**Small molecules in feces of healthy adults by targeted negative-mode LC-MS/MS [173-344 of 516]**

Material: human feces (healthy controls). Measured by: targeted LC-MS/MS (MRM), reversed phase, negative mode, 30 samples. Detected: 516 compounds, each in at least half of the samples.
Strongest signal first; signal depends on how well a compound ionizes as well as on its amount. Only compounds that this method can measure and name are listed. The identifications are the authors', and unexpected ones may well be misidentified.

Glycine; 4-Hydroxyisophthalic acid; EPA; Methyl beta-D-galactopyranoside; FA 18:3; LPG 18:0; FA 12:0; Sedoheptulose; 1,6-Anhydroglucose; FA 25:0; Tryptophan; o-Tyrosine; Hexadecanedioic acid; Isocitric acid; Octadecanedioic acid; Homovanillic acid sulfate; Orsellinic acid or 2-Acetylresorcinol; 3-Methoxysalicylic acid; Enterodiol; N-Acetyltyrosine; PE 14:0_16:0; Dihydroferulic acid; PE 16:0_18:1; FA 22:3; Oxaloacetic acid; FA 22:6.
Saccharopine; Threonyl-Proline; Valyl-Methionine; 3,5-Dichlorosalicylic acid; Hyodeoxycholic acid; FA 26:1; Asparaginyl-Alanine; 2-Pyrimidineacetic acid; Caffeic acid; Ascorbic acid; Tridecanedioic acid; 3-Hydroxyisovaleric acid; 5-Hydroxyhexanoic acid; 2-Ethyl-2-hydroxybutyric acid; Ritalinic acid; Adipic acid; 3-Hydroxy-3-methylglutaric acid; PG 18:1_18:1; FA 24:2; 3-Sulfocatechol; 2-Oxoglutaric acid; 1-Hydroxy-2-naphthoic acid; 12,13-EpOME; 2-Hydroxyglutaric acid or Citramalic acid; LNAPE 16:0/N-18:1; Methionyl-Valine.
Mevalonic acid; PG 18:2_16:0; Asparaginyl-Valine; Tyrosyl-Valine; N-Palmitoylglycine; FA 34:6; Suberic acid; Glycyl-Valine; Phenylacetylglutamine; CerP 18:1;O2/20:4; 3-Hydroxymyristic acid; gamma-Glutamyl-Glutamine; 3-Hydroxypropionic acid; 2-Hydroxyisobutyric acid; Valyl-Phenylalanyl-Alanine; FA 28:0; 2-Hydroxystearic acid; 2-Hydroxybutyric acid; Asn-Pro; Alanyl-isoleucine; Ribonolactone; Tryptophyl-Leucine; 3-Hydroxy-4-methoxybenzoic acid; Creatine; PE 16:1_16:0; Pinolenic acid.
Mucic acid or Glucaric acid; 2-Aminooctanoic acid; PG 18:0_16:0; Gln-Gln; LPG 18:2; PC 16:0_16:0; (R)-Equol; 5,6-Dimethylbenzimidazole; Levulinic acid; 5-Methyl-2'-deoxycytidine; Val-Lys; 9,10-EpOME; PC 16:0_18:1; PE 16:0_16:0; LNAPE 16:1/N-16:0; Ala-Gln; 2-Aminoisobutyric acid; LPS 18:0; Mevalonate 5-phosphate; 4-Hydroxymandelic acid; 3,4-Dihydroxymandelic acid; N-Acetylvaline; Aspartyl-Leucine; FA 24:5; Phenylacetic acid or 2-Methylbenzoic acid; Tetradecanedioic acid.
3,4-Dihydroxyphenylglycol; 3-Hydroxybutyric acid; 3-Aminoisobutyric acid; Isovalerylglycine; LPE O-16:1; Indoleacrylic acid; Allantoin; FA 26:2; PG 18:2_18:1; Erythritol; 2,4-Hexadienoic acid; N-Acetyl-beta-alanine; N-Acetyltryptophan; 2,6-Dimethoxybenzoic acid; Propionylglycine; N-Acetylalanine; PG 18:2_18:2; 4-Hydroxy-3-methylbenzoic acid or 2-Hydroxyphenylacetic acid; LPI 18:0; Valyl-Asparagine; Xanthopterin; LPE 20:2; FA 30:0; Tryptophyl-Alanine; Val-Gln; Vanillin.
Arg-Val; N-Acetyl-5-aminosalicylic acid; N-Glutarylglycine; 6-Hydroxynicotinic acid; Asparaginyl-Glycine; PE O-20:5_16:0; Allantoic acid; Sulfoacetic acid; LPA 22:5; Valyl-Glycine; Isobutyric acid; Seryl-Alanine; N-Myristoylglycine; Uric acid; LPI 16:0; Isoleucyl-Glycine; Acetanilide; PGE2; Dextrin or Isomaltotriose; Dihydrouridine; Taurolithocholic acid 3-sulfate; 4-Chloro-3-sulfamoylbenzoic acid; Glycochenodeoxycholic acid; PC 16:0_18:2; 3,3-Dimethylglutaric acid; Pimelic acid.
Sebacic acid; Lyxose; Carbamoyl phosphate; PE O-16:1_16:1; 2',4'-Dihydroxyacetophenone or Methylparaben; Cytidine 2',3'-cyclic phosphate; Arabinitol; Asparaginyl-Lysine; Asparaginyl-Glutamic acid; Sorbitol; Iditol; 2,6-Dihydroxybenzoic acid; LPE 18:3; PE 18:1_18:1; Glycoursodeoxycholic acid; 2,2-Dimethylglutaric acid.